TAX1BP3 (Tax1-binding protein 3), Equus caballus

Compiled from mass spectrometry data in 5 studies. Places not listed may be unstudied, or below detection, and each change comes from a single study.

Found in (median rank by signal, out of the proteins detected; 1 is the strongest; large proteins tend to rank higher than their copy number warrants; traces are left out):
• right ventricle  rank 1200 of 4600 (1 study)
• superficial digital flexor tendon  rank 1400 of 4600 (1 study)
• left ventricle  rank 1300 of 3600 (2 studies)
• left atrium  rank 1200 of 3100 (3 studies, 1200 to 1500)
• myofibroblasts  rank 1300 of 3200 (1 study)
• right atrium  rank 1400 of 3900 (2 studies, 1300 to 1600)
• deep digital flexor tendon  rank 1500 of 3900 (1 study)
• common digital extensor tendon  rank 1700 of 3800 (1 study)